**PE O-16:0_18:3**

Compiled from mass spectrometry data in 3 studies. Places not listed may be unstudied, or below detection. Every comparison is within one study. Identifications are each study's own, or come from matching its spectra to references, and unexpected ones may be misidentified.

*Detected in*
* MCF-7 cells (Homo sapiens) | 1 study
* A549 cells (Homo sapiens) | 1 study
* spleen (Myotis lucifugus) | 1 study
* spleen (Myotis lucifugus with Pseudogymnoascus destructans) | 1 study